**adrm1b (Proteasomal ubiquitin receptor ADRM1), Danio rerio**

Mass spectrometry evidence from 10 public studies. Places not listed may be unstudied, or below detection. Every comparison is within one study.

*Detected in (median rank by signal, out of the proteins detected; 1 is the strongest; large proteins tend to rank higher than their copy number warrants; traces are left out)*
  PAC2 cells [#340 of 6400 (1 study)]
  embryo [#730 of 5700 (2 studies, 540 to 920)]
  sperm [#880 of 4700 (1 study)]
  brain [#520 of 800 (1 study)]
  retina [#680 of 1300 (1 study)]
  endothelial cells [#1000 of 2000 (1 study)]
  larva [#1900 of 6000 (1 study)]
  larval trunk [#2000 of 5700 (1 study)]
  liver [#2700 of 5200 (1 study)]